Rtn4rl2, Reticulon-4 receptor-like 2 in Rattus norvegicus [Q80WD1]

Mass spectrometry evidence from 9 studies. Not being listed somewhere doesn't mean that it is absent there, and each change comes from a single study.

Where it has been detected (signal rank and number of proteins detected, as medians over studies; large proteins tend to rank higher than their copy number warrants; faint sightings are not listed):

* cerebrospinal fluid  no. 330 of 990 (1 study)
* urine  no. 550 of 1900 (1 study)
* hippocampus  no. 2900 of 6800 (4 studies, 1900 to 4000)
* frontal cortex  no. 3100 of 4800 (1 study)
* nucleus accumbens  no. 3600 of 5900 (2 studies, 2600 to 4600)

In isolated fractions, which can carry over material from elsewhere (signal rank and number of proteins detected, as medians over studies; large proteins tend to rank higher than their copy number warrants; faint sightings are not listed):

* cortical neurons, cell surface  no. 200 of 830 (1 study)